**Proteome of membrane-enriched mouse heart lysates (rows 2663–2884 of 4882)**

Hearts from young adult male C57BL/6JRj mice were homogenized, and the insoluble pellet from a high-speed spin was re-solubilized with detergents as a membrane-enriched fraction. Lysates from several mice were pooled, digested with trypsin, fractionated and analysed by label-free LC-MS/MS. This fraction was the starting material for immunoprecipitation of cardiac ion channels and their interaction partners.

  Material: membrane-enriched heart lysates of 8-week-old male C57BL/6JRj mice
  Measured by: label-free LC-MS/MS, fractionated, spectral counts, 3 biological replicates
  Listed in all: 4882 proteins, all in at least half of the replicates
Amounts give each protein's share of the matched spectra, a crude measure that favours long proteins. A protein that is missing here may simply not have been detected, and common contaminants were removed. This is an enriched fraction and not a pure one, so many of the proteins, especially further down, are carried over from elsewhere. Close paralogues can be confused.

| Rank | Gene name | Protein | Abundance (ppm) | Usual location |
| --- | --- | --- | --- | --- |
| 2663 | Ppcs | Phosphopantothenate--cysteine ligase | 46 |  |
| 2664 | Arf4 | ADP-ribosylation factor 4 | 46 | Golgi and membrane |
| 2665 | Itgb1bp2 | Integrin beta-1-binding protein 2 | 46 |  |
| 2666 | Arpin | Arpin | 46 | cell projection and lamellipodium |
| 2667 | Hbs1l | HBS1-like protein | 46 | cytoplasm |
| 2668 | Homer1 | Homer protein homolog 1 | 46 | cytoplasm and postsynaptic density |
| 2669 | Ddi2 | Protein DDI1 homolog 2 | 46 | cytoplasm and cytosol |
| 2670 | Pgrmc1 | Membrane-associated progesterone receptor component 1 | 46 | microsome membrane and endoplasmic reticulum |
| 2671 | Fcgrt | IgG receptor FcRn large subunit p51 | 46 | cell membrane and endosome membrane |
| 2672 | Snap47 | Synaptosomal-associated protein 47 | 46 | endomembrane system and cytoplasm |
| 2673 | Igfbp7 | Insulin-like growth factor-binding protein 7 | 46 | secreted |
| 2674 | Snx4 | Sorting nexin-4 | 46 | early endosome and early endosome membrane |
| 2675 | Lhpp | Phospholysine phosphohistidine inorganic pyrophosphate phosphatase | 46 | cytoplasm and nucleus |
| 2676 | Plod3 | Multifunctional procollagen lysine hydroxylase and glycosyltransferase LH3 | 46 | rough endoplasmic reticulum and endoplasmic reticulum |
| 2677 | Srpk2 | SRSF protein kinase 2 | 46 | cytoplasm and nucleus |
| 2678 | Rabep1 | Rab GTPase-binding effector protein 1 | 46 | cytoplasm and early endosome |
| 2679 | Naa50 | N-alpha-acetyltransferase 50 | 46 | cytoplasm and nucleus |
| 2680 | Thbd | Thrombomodulin | 46 | membrane |
| 2681 | Efemp1 | EGF-containing fibulin-like extracellular matrix protein 1 | 46 | secreted and extracellular space |
| 2682 | Rhoc | Rho-related GTP-binding protein RhoC | 46 | cell membrane and cleavage furrow |
| 2683 | Nup62 | Nuclear pore glycoprotein p62 | 46 | nucleus and nuclear pore complex |
| 2684 | Ipo9 | Importin-9 | 46 | cytoplasm and nucleus |
| 2685 | Limd1 | LIM domain-containing protein 1 | 46 | cytoplasm and nucleus |
| 2686 | Dctn3 | Dynactin subunit 3 | 46 | cytoplasm and cytoskeleton |
| 2687 | Enpp6 | Glycerophosphocholine cholinephosphodiesterase ENPP6 | 46 | cell membrane |
| 2688 | Hspa2 | Heat shock-related 70 kDa protein 2 | 46 | cytoplasm and cytoskeleton |
| 2689 | Ppp6r3 | Serine/threonine-protein phosphatase 6 regulatory subunit 3 | 46 | cytoplasm and nucleus |
| 2690 | Galm | Galactose mutarotase | 46 | cytoplasm |
| 2691 | Rsl1d1 | Ribosomal L1 domain-containing protein 1 | 46 | nucleus and nucleolus |
| 2692 | Triap1 | TP53-regulated inhibitor of apoptosis 1 | 46 | mitochondrion |
| 2693 | Itgb4 | Integrin beta-4 | 46 | cell membrane and cell junction |
| 2694 | Ccny | Cyclin-Y | 46 | cell membrane |
| 2695 | Prkca | Protein kinase C alpha type | 46 | cytoplasm and cell membrane |
| 2696 | Nudt12 | NAD-capped RNA hydrolase NUDT12 | 45 | cytoplasm and peroxisome |
| 2697 | Ca14 | Carbonic anhydrase 14 | 45 | membrane |
| 2698 | Lipt1 | Lipoyl amidotransferase LIPT1, mitochondrial | 45 | mitochondrion |
| 2699 | Maip1 | m-AAA protease-interacting protein 1, mitochondrial | 45 | mitochondrion |
| 2700 | Itsn2 | Intersectin-2 | 45 | cytoplasm |
| 2701 | Slc25a15 | Mitochondrial ornithine transporter 1 | 45 | mitochondrion |
| 2702 | Kpna1 | Importin subunit alpha-5 | 45 | cytoplasm and nucleus |
| 2703 | Gsta3 | Glutathione S-transferase A3 | 45 | cytoplasm |
| 2704 | Borcs6 | BLOC-1-related complex subunit 6 | 45 | lysosome |
| 2705 | Adam17 | Disintegrin and metalloproteinase domain-containing protein 17 | 45 | cell membrane and secreted |
| 2706 | Abhd5 | 1-acylglycerol-3-phosphate O-acyltransferase ABHD5 | 45 | cytoplasm and lipid droplet |
| 2707 | Sf1 | Splicing factor 1 | 45 | nucleus |
| 2708 | Cbx1 | Chromobox protein homolog 1 | 45 | nucleus |
| 2709 | Lancl1 | Glutathione S-transferase LANCL1 | 45 | cytoplasm and cell membrane |
| 2710 | Inpp1 | Inositol polyphosphate 1-phosphatase | 45 |  |
| 2711 | Syap1 | Synapse-associated protein 1 | 45 | cytoplasm and perinuclear region |
| 2712 | Exoc3 | Exocyst complex component 3 | 45 | cytoplasm and perinuclear region |
| 2713 | Trim32 | E3 ubiquitin-protein ligase TRIM32 | 45 | cytoplasm |
| 2714 | Myg1 | MYG1 exonuclease | 45 | nucleus and nucleoplasm |
| 2715 | Rprd1b | Regulation of nuclear pre-mRNA domain-containing protein 1B | 45 | nucleus |
| 2716 | Tpp1 | Tripeptidyl-peptidase 1 | 45 | lysosome and melanosome |
| 2717 | Fkbp5 | Peptidyl-prolyl cis-trans isomerase FKBP5 | 45 | cytoplasm and nucleus |
| 2718 | Prrc2c | Protein PRRC2C | 45 | cytoplasm and stress granule |
| 2719 | Golga1 | Golgin subfamily A member 1 | 45 | Golgi and cytoplasmic vesicle |
| 2720 | Arl3 | ADP-ribosylation factor-like protein 3 | 45 | Golgi and cytoplasm |
| 2721 | Fxr2 | RNA-binding protein FXR2 | 45 | cytoplasm and cytoplasmic ribonucleoprotein granule |
| 2722 | Mospd1 | Motile sperm domain-containing protein 1 | 45 | endoplasmic reticulum and Golgi |
| 2723 | Snu13 | NHP2-like protein 1 | 45 | nucleus and nucleolus |
| 2724 | Lias | Lipoyl synthase, mitochondrial | 45 | mitochondrion |
| 2725 | Sil1 | Nucleotide exchange factor SIL1 | 45 | endoplasmic reticulum |
| 2726 | Gng5 | Guanine nucleotide-binding protein G(I)/G(S)/G(O) subunit gamma-5 | 45 | cell membrane |
| 2727 | Tsn | Translin | 45 | cytoplasm and nucleus |
| 2728 | Snrpb/Snrpn | Small nuclear ribonucleoprotein-associated protein B | 45 | cytoplasm and cytosol |
| 2729 | Ptprc | Receptor-type tyrosine-protein phosphatase C | 45 | cell membrane and membrane raft |
| 2730 | Bzw1 | eIF5-mimic protein 2 | 45 |  |
| 2731 | Enpp3 | Ectonucleotide pyrophosphatase/phosphodiesterase family member 3 | 45 | cell membrane and apical cell membrane |
| 2732 | Itga3 | Integrin alpha-3 | 45 | cell membrane and cell projection |
| 2733 | L3hypdh | Trans-L-3-hydroxyproline dehydratase | 45 |  |
| 2734 | Naa25 | N-alpha-acetyltransferase 25, NatB auxiliary subunit | 45 | cytoplasm |
| 2735 | Fhod1 | FH1/FH2 domain-containing protein 1 | 44 | cytoplasm and cytosol |
| 2736 | Slain2 | SLAIN motif-containing protein 2 | 44 | cytoplasm and cytoskeleton |
| 2737 | Rigi | Antiviral innate immune response receptor RIG-I | 44 | cytoplasm and cell projection |
| 2738 | Stx6 | Syntaxin-6 | 44 | Golgi and recycling endosome membrane |
| 2739 | Ifitm3 | Interferon-induced transmembrane protein 3 | 44 | cell membrane and late endosome membrane |
| 2740 | Arhgef10l | Rho guanine nucleotide exchange factor 10-like protein | 44 | cytoplasm |
| 2741 | Cpn2 | Carboxypeptidase N subunit 2 | 44 | secreted |
| 2742 | Mcl1 | Induced myeloid leukemia cell differentiation protein Mcl-1 homolog | 44 | membrane and cytoplasm |
| 2743 | Gga1 | ADP-ribosylation factor-binding protein GGA1 | 44 | Golgi and endosome membrane |
| 2744 | Arhgap31 | Rho GTPase-activating protein 31 | 44 | cell projection and lamellipodium |
| 2745 | Psip1 | PC4 and SFRS1-interacting protein | 44 | nucleus |
| 2746 | Exoc8 | Exocyst complex component 8 | 44 | cytoplasm and perinuclear region |
| 2747 | Gnpda1 | Glucosamine-6-phosphate deaminase 1 | 44 | cytoplasm |
| 2748 | Mndal | Myeloid cell nuclear differentiation antigen-like protein | 44 | nucleus |
| 2749 | Mblac2 | Acyl-coenzyme A thioesterase MBLAC2 | 44 | endoplasmic reticulum and cell membrane |
| 2750 | Phkb | Phosphorylase b kinase regulatory subunit beta | 44 | cell membrane |
| 2751 | Vcam1 | Vascular cell adhesion protein 1 | 44 | cell membrane and secreted |
| 2752 | Coro7 | Coronin-7 | 44 | Golgi and cytoplasmic vesicle |
| 2753 | Gadd45gip1 | Large ribosomal subunit protein mL64 | 44 | mitochondrion and nucleus |
| 2754 | Fastkd2 | FAST kinase domain-containing protein 2, mitochondrial | 44 | mitochondrion |
| 2755 | Ubxn1 | UBX domain-containing protein 1 | 44 | cytoplasm |
| 2756 | Gsk3a | Glycogen synthase kinase-3 alpha | 44 |  |
| 2757 | Prmt5 | Protein arginine N-methyltransferase 5 | 44 | cytoplasm and nucleus |
| 2758 | Acat2 | Acetyl-CoA acetyltransferase, cytosolic | 44 | cytoplasm and cytosol |
| 2759 | Tmem214 | Transmembrane protein 214 | 44 | endoplasmic reticulum |
| 2760 | Strip2 | Striatin-interacting proteins 2 | 44 | cytoplasm |
| 2761 | Smpdl3a | Cyclic GMP-AMP phosphodiesterase SMPDL3A | 44 | secreted |
| 2762 | Hprt1 | Hypoxanthine-guanine phosphoribosyltransferase | 44 | cytoplasm |
| 2763 | Pml | Protein PML | 44 | nucleus and nucleoplasm |
| 2764 | Atp1b2 | Sodium/potassium-transporting ATPase subunit beta-2 | 44 | cell membrane |
| 2765 | Gclc | Glutamate--cysteine ligase catalytic subunit | 44 |  |
| 2766 | Ankrd17 | Ankyrin repeat domain-containing protein 17 | 44 | cytoplasm and nucleus |
| 2767 | Hexb | Beta-hexosaminidase subunit beta | 44 | lysosome and cytoplasmic vesicle |
| 2768 | Hcfc1 | Host cell factor 1 | 44 | nucleus and cytoplasm |
| 2769 | Rps29 | Small ribosomal subunit protein uS14 | 44 | cytoplasm and cytosol |
| 2770 | Saa4 | Serum amyloid A-4 protein | 44 | secreted |
| 2771 | Zpr1 | Zinc finger protein ZPR1 | 44 | nucleus and cytoplasm |
| 2772 | Selenot | Thioredoxin reductase-like selenoprotein T | 44 | endoplasmic reticulum |
| 2773 | Slc25a16 | Solute carrier family 25 member 16 | 43 | mitochondrion |
| 2774 | Cpq | Carboxypeptidase Q | 43 | endoplasmic reticulum and Golgi |
| 2775 | Ermp1 | Endoplasmic reticulum metallopeptidase 1 | 43 | endoplasmic reticulum |
| 2776 | Rabggta | Geranylgeranyl transferase type-2 subunit alpha | 43 |  |
| 2777 | Tmem126b | Complex I assembly factor TMEM126B, mitochondrial | 43 | mitochondrion |
| 2778 | Aamdc | Mth938 domain-containing protein | 43 | cytoplasm |
| 2779 | Hcls1 | Hematopoietic lineage cell-specific protein | 43 | mitochondrion |
| 2780 | Ngly1 | Peptide-N(4)-(N-acetyl-beta-glucosaminyl)asparagine amidase | 43 | cytoplasm |
| 2781 | Cisd2 | CDGSH iron-sulfur domain-containing protein 2 | 43 | endoplasmic reticulum and mitochondrion |
| 2782 | S100a13 | Protein S100-A13 | 43 | cytoplasm and secreted |
| 2783 | Prpf6 | Pre-mRNA-processing factor 6 | 43 | nucleus and nucleoplasm |
| 2784 | Map1b | Microtubule-associated protein 1B | 43 | cytoplasm and cytoskeleton |
| 2785 | Gphn | Gephyrin | 43 | postsynaptic cell membrane and cell membrane |
| 2786 | Capza1 | F-actin-capping protein subunit alpha-1 | 43 | cytoplasm and cytoskeleton |
| 2787 | Atp2c1 | Calcium-transporting ATPase type 2C member 1 | 43 | Golgi |
| 2788 | Mrpl14 | Large ribosomal subunit protein uL14m | 43 | mitochondrion |
| 2789 | Sub1 | Activated RNA polymerase II transcriptional coactivator p15 | 43 | nucleus |
| 2790 | Apoc2 | Apolipoprotein C-II | 43 | secreted |
| 2791 | Sbf1 | Myotubularin-related protein 5 | 43 | cytoplasm and perinuclear region |
| 2792 | Luc7l3 | Luc7-like protein 3 | 43 | nucleus |
| 2793 | Gripap1 | GRIP1-associated protein 1 | 43 | early endosome membrane and recycling endosome membrane |
| 2794 | Mrps24 | Small ribosomal subunit protein uS3m | 43 | mitochondrion |
| 2795 | Ugdh | UDP-glucose 6-dehydrogenase | 43 |  |
| 2796 | Adgrl2 | Adhesion G protein-coupled receptor L2 | 43 | postsynaptic cell membrane |
| 2797 | F11r | Junctional adhesion molecule A | 43 | cell junction and tight junction |
| 2798 | Ctps1 | CTP synthase 1 | 43 | cytoplasm and cytosol |
| 2799 | Prkra | Interferon-inducible double-stranded RNA-dependent protein kinase activator A | 43 | cytoplasm and perinuclear region |
| 2800 | Tomm40l | Mitochondrial import receptor subunit TOM40B | 43 | mitochondrion |
| 2801 | Fam98b | Protein FAM98B | 43 | nucleus and cytoplasm |
| 2802 | Ergic1 | Endoplasmic reticulum-Golgi intermediate compartment protein 1 | 43 | endoplasmic reticulum and Golgi |
| 2803 | Tppp | Tubulin polymerization-promoting protein | 43 | Golgi and cytoplasm |
| 2804 | Tmed3 | Transmembrane emp24 domain-containing protein 3 | 43 | endoplasmic reticulum and Golgi |
| 2805 | Stam | Signal transducing adapter molecule 1 | 43 | cytoplasm and early endosome membrane |
| 2806 | Ybx3 | Y-box-binding protein 3 | 43 | cytoplasm and nucleus |
| 2807 | Mtpap | Poly(A) RNA polymerase, mitochondrial | 43 | cytoplasm and mitochondrion |
| 2808 | Ptk2 | Focal adhesion kinase 1 | 43 | cell junction and focal adhesion |
| 2809 | Rraga | Ras-related GTP-binding protein A | 43 | cytoplasm and nucleus |
| 2810 | Nfkb1 | Nuclear factor NF-kappa-B p105 subunit | 42 | cytoplasm and nucleus |
| 2811 | Myl12b | Myosin regulatory light chain 12B | 42 |  |
| 2812 | Igkc | Immunoglobulin kappa constant | 42 |  |
| 2813 | Rad21 | Double-strand-break repair protein rad21 homolog | 42 | nucleus and chromosome |
| 2814 | Elac2 | Zinc phosphodiesterase ELAC protein 2 | 42 | mitochondrion and nucleus |
| 2815 | Mpp2 | MAGUK p55 subfamily member 2 | 42 | cell projection and dendrite |
| 2816 | Man2b1 | Lysosomal alpha-mannosidase | 42 | lysosome |
| 2817 | Tbca | Tubulin-specific chaperone A | 42 | cytoplasm and cytoskeleton |
| 2818 | Eif4g3 | Eukaryotic translation initiation factor 4 gamma 3 | 42 |  |
| 2819 | Borcs5 | BLOC-1-related complex subunit 5 | 42 | lysosome |
| 2820 | Mrpl43 | Large ribosomal subunit protein mL43 | 42 | mitochondrion |
| 2821 | Snap29 | Synaptosomal-associated protein 29 | 42 | cytoplasm and Golgi |
| 2822 | Lamp2 | Lysosome-associated membrane glycoprotein 2 | 42 | lysosome and endosome membrane |
| 2823 | Afg2a | ATPase family gene 2 protein homolog A | 42 | cytoplasm and mitochondrion |
| 2824 | Rimoc1 | RAB7A-interacting MON1-CCZ1 complex subunit 1 | 42 | cytoplasm and cytosol |
| 2825 | Gnb4 | Guanine nucleotide-binding protein subunit beta-4 | 42 |  |
| 2826 | Rheb | GTP-binding protein Rheb | 42 | endomembrane system and lysosome |
| 2827 | Ap3m1 | AP-3 complex subunit mu-1 | 42 | Golgi and cytoplasmic vesicle membrane |
| 2828 | Tmcc1 | Transmembrane and coiled-coil domains protein 1 | 42 | endoplasmic reticulum |
| 2829 | Pafah1b2 | Platelet-activating factor acetylhydrolase IB subunit alpha2 | 42 | cytoplasm |
| 2830 | Csk | Tyrosine-protein kinase CSK | 42 | cytoplasm and cell membrane |
| 2831 | Inmt | Indolethylamine N-methyltransferase | 42 | cytoplasm |
| 2832 | Dnajc5 | DnaJ homolog subfamily C member 5 | 42 | cytoplasm and cytosol |
| 2833 | Lsp1 | Lymphocyte-specific protein 1 | 42 | cell membrane |
| 2834 | Snx12 | Sorting nexin-12 | 42 | membrane |
| 2835 | Mrps18b | Small ribosomal subunit protein mS40 | 42 | mitochondrion |
| 2836 | Atpaf2 | ATP synthase mitochondrial F1 complex assembly factor 2 | 42 | mitochondrion |
| 2837 | Gramd4 | GRAM domain-containing protein 4 | 41 | mitochondrion and endoplasmic reticulum |
| 2838 | Snrpd1 | Small nuclear ribonucleoprotein Sm D1 | 41 | cytoplasm and cytosol |
| 2839 | Psmd8 | 26S proteasome non-ATPase regulatory subunit 8 | 41 |  |
| 2840 | Cfi | Complement factor I | 41 | secreted and extracellular space |
| 2841 | Srsf2 | Serine/arginine-rich splicing factor 2 | 41 | nucleus and nucleoplasm |
| 2842 | Gp5 | Platelet glycoprotein V | 41 | membrane |
| 2843 | Tbc1d15 | TBC1 domain family member 15 | 41 | cytoplasm |
| 2844 | Sema7a | Semaphorin-7A | 41 | cell membrane |
| 2845 | Pcbd2 | Pterin-4-alpha-carbinolamine dehydratase 2 | 41 |  |
| 2846 | Cask | Peripheral plasma membrane protein CASK | 41 | nucleus and cytoplasm |
| 2847 | Rpa1 | Replication protein A 70 kDa DNA-binding subunit | 41 | nucleus and pml body |
| 2848 | Arl8a | ADP-ribosylation factor-like protein 8A | 41 | late endosome membrane and lysosome |
| 2849 | Uqcc3 | Ubiquinol-cytochrome-c reductase complex assembly factor 3 | 41 | mitochondrion |
| 2850 | Gp1bb | Platelet glycoprotein Ib beta chain | 41 | membrane |
| 2851 | Supt6h | Transcription elongation factor SPT6 | 41 | nucleus |
| 2852 | Cog2 | Conserved oligomeric Golgi complex subunit 2 | 41 | Golgi |
| 2853 | Snrpa | U1 small nuclear ribonucleoprotein A | 41 | nucleus |
| 2854 | Cars1 | Cysteine--tRNA ligase, cytoplasmic | 41 | cytoplasm |
| 2855 | Hars2 | Histidine--tRNA ligase, mitochondrial | 41 | mitochondrion |
| 2856 | Sema4b | Semaphorin-4B | 41 | membrane |
| 2857 | Clcn7 | H(+)/Cl(-) exchange transporter 7 | 41 | lysosome |
| 2858 | Prpf31 | U4/U6 small nuclear ribonucleoprotein Prp31 | 41 | nucleus and cajal body |
| 2859 | Nme1 | Nucleoside diphosphate kinase A | 41 | cytoplasm and nucleus |
| 2860 | H2ac25/H2aj | Histone H2A type 3 | 41 | nucleus and chromosome |
| 2861 | Farp1 | FERM, ARHGEF and pleckstrin domain-containing protein 1 | 41 | cell membrane and synapse |
| 2862 | Sumo2 | Small ubiquitin-related modifier 2 | 41 | nucleus and pml body |
| 2863 | Ewsr1 | RNA-binding protein EWS | 41 | nucleus and cytoplasm |
| 2864 | Dmac2 | Distal membrane-arm assembly complex protein 2 | 41 | mitochondrion |
| 2865 | Mrps14 | Small ribosomal subunit protein uS14m | 41 | mitochondrion |
| 2866 | Amfr | E3 ubiquitin-protein ligase AMFR | 41 | endoplasmic reticulum |
| 2867 | Myct1 | Myc target protein 1 | 41 | nucleus |
| 2868 | Arl2 | ADP-ribosylation factor-like protein 2 | 41 | mitochondrion and cytoplasm |
| 2869 | Gmfb | Glia maturation factor beta | 41 |  |
| 2870 | Jpt1 | Jupiter microtubule associated homolog 1 | 41 | nucleus and cytoplasm |
| 2871 | Supt5h | Transcription elongation factor SPT5 | 40 | nucleus |
| 2872 | Krt18 | Keratin, type I cytoskeletal 18 | 40 | nucleus and cytoplasm |
| 2873 | Lmod3 | Leiomodin-3 | 40 | cytoplasm and myofibril |
| 2874 | Vps37c | Vacuolar protein sorting-associated protein 37C | 40 | late endosome membrane |
| 2875 | Saraf | Store-operated calcium entry-associated regulatory factor | 40 | endoplasmic reticulum |
| 2876 | Bpnt2 | Golgi-resident adenosine 3',5'-bisphosphate 3'-phosphatase | 40 | Golgi |
| 2877 | Atp6v1h | V-type proton ATPase subunit H | 40 | cytoplasmic vesicle and clathrin-coated vesicle membrane |
| 2878 | Ufm1 | Ubiquitin-fold modifier 1 | 40 | nucleus and cytoplasm |
| 2879 | Setd3 | Actin-histidine N-methyltransferase | 40 | cytoplasm and nucleus |
| 2880 | Dip2b | Disco-interacting protein 2 homolog B | 40 | cell projection and dendrite |
| 2881 | App | Amyloid-beta precursor protein | 40 | cell membrane and membrane |
| 2882 | Nde1 | Nuclear distribution protein nudE homolog 1 | 40 | cytoplasm and cytoskeleton |
| 2883 | Myef2 | Myelin expression factor 2 | 40 | nucleus |
| 2884 | Alkbh3 | Alpha-ketoglutarate-dependent dioxygenase alkB homolog 3 | 40 | nucleus and cytoplasm |